**STBD1 – CBM20 domain-containing protein in Sus scrofa**

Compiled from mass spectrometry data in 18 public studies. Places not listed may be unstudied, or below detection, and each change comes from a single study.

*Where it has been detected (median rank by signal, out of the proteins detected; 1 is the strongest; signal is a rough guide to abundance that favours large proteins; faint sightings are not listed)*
* skeletal muscle  #110 of 780 (1 study)
* skeletal muscle  #280 of 1900 (2 studies, 190 to 370)
* fermented sausage (Sus scrofa with Lactococcus lactis)  #550 of 1900 (1 study)
* liver  #890 of 3700 (2 studies, 750 to 1000)
* heart left ventricle  #1100 of 3500 (1 study)
* granulosa cells  #1400 of 3700 (2 studies, 840 to 2100)
* heart  #1200 of 2400 (1 study)
* endometrium  #2100 of 5100 (1 study)
* lung  #2700 of 6100 (1 study)
* lung  #2800 of 4600 (1 study)
* pancreas  #4000 of 6000 (1 study)
* pancreatic ductal organoids  #4900 of 8300 (1 study)

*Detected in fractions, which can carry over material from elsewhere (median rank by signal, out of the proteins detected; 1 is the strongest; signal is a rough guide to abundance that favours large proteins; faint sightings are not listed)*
* liver, microsomes  #260 of 1800 (1 study)

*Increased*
* backfat of Ningxiang barrow pigs; 240 days vs 60 days of age: 1.6x (n=3)
* exudate from pork longissimus lumborum muscle, peptides below 10 kDa; storage at 10 C for 72 hours vs fresh: 4.7x (n=3)

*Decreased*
* exudate from pork longissimus lumborum muscle, peptides below 10 kDa; storage at 25 C for 15 hours vs fresh: 6.3x (n=3)